## Resistin (Retn) in Mus musculus

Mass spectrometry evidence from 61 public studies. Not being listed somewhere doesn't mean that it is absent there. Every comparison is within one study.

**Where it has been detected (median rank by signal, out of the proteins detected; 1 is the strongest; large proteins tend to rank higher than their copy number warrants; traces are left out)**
  gonadal adipose tissue — no. 400 of 6400 (1 study)
  visceral adipose tissue — no. 510 of 6300 (2 studies, 250 to 760)
  epididymal white adipose tissue — no. 520 of 4800 (5 studies, 230 to 1300)
  subcutaneous adipose tissue — no. 690 of 6200 (2 studies, 520 to 860)
  subcutaneous white adipose tissue — no. 790 of 6100 (3 studies, 670 to 870)
  gonadal white adipose tissue — no. 530 of 1000 (1 study)
  adipose tissue — no. 1400 of 6500 (1 study)
  gonadal white adipocytes — no. 1600 of 7600 (1 study)
  aorta — no. 1500 of 4000 (2 studies, 1100 to 1800)
  kidney — no. 2000 of 6600 (10 studies, middle half 1500 to 2600)
  quadriceps muscle — no. 1900 of 4700 (2 studies, 620 to 3200)
  kidney tubules — no. 2200 of 6100 (2 studies)
  cardiomyocytes — no. 2100 of 5500 (1 study)
  muscle — no. 1900 of 3500 (1 study)
  skeletal muscle — no. 2400 of 5600 (2 studies, 2100 to 2700)
  thoracic aorta — no. 2900 of 7900 (1 study)
  liver sinusoidal endothelial cells — no. 2900 of 6500 (1 study)
  right ventricle — no. 3000 of 5000 (2 studies, 3000 to 3100)
  brown adipose tissue — no. 3300 of 6000 (4 studies, 2500 to 4400)
  soleus muscle — no. 3000 of 4700 (2 studies)
  bloodstream-form parasites (Trypanosoma brucei brucei with Mus musculus) — no. 3200 of 5300 (1 study)
  heart — no. 3300 of 5500 (3 studies, 2600 to 4000)
  left atrium — no. 3300 of 5500 (1 study)
  kidney glomerulus — no. 4500 of 8800 (1 study)
  right atrium — no. 3600 of 5500 (1 study)
  peritoneal macrophages — no. 4000 of 6800 (1 study)
  left ventricle — no. 3400 of 4900 (3 studies, 3200 to 3700)
  sciatic nerve — no. 4200 of 6700 (4 studies, 3000 to 4700)
  mammary xenograft tumor (Homo sapiens with Mus musculus) — no. 4800 of 8100 (1 study)
  pancreas — no. 4800 of 7900 (1 study)
  thymus — no. 5400 of 8000 (1 study)

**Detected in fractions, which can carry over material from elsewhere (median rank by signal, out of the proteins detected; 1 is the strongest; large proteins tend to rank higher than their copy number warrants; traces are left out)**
  blood plasma, extracellular vesicles — no. 290 of 1500 (1 study)
  gonadal white adipocytes, culture medium — no. 990 of 6900 (1 study)
  kidney, nuclear extract — no. 1000 of 7200 (1 study)

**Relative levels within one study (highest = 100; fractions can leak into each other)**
  gonadal adipose tissue 100, subcutaneous white adipose tissue 41, skeletal muscle 8, kidney 7

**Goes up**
  smooth muscle Srf knockout vs Cre-negative control [whole aorta of Srf-floxed mice treated with tamoxifen]: 1.9× (n=6)
  adenine-induced chronic kidney disease vs control diet, both vehicle-treated [tibial bone marrow of adult male C57BL/6JCrl mice]: 2× (n=5)
  heterozygous Chchd10 mutant knock-in vs wild type [heart tissue of mice]: 1.5× (n=4)
  aged (24 months) vs young (2 months) [decellularized extracellular matrix of heart tissue from mice]: 1.8× (n=3)
  high-fat diet-induced obesity vs chow-fed control [inguinal white adipose tissue of adult male C57BL/6J mice]: 3.6× (n=5)
  old vs young [back skin of mice]: 1.8× (n=4)
  proximal tubule megalin deletion vs Cre-negative control, before cardiac arrest and CPR [24 h urine collections from adult LRP2(fl/fl);apoE-Cre mice]: 10× (n=2)

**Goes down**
  obese vs lean mice, ultracentrifugation-isolated AdEVs [adipocyte-derived extracellular vesicles from epididymal white adipose tissue of male C57BL/6J mice, isolated by ultracentrifugation]: 3.3× (n=4)
  angiotensin II infusion vs saline [aorta segments of adult male Ldlr-/- mice]: 1.9× (n=48)
  germline Ucp1 knockout vs wild type [brown adipose tissue of adult mice]: 2.1× (n=8)
  sepsis-associated acute kidney injury vs sepsis without kidney injury, both 24 h after LPS [kidney of adult male C57BL/6 mice]: 2.3× (n=6)
  24 h 2D culture of primary hepatocytes vs whole liver [primary hepatocytes isolated from liver of adult male C57BL/6NTac mice and 2D-cultured vs liver of adult male C57BL/6NTac mice]: quantified only in Liver (n=8)
  smooth muscle-specific LRP1 knockout vs wild type [superior mesenteric artery of 14-week-old mice]: quantified only in wild type (n=4)
  high-fat diet vs control diet [visceral white adipose tissue of adult male C57BL/6 mice]: 3.7× (n=6)

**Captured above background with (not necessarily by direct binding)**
  LysoTag (L+) lysosome IP vs control (L-) IP [lysosome immunoprecipitates from liver of adult mice]: 35× (n=3)

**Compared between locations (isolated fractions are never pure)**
  kidney vs liver, ZT7 [Mus musculus nuclear extract]: 13× higher (n=3)
  kidney vs liver, ZT10 [Mus musculus nuclear extract]: 10× higher (n=3)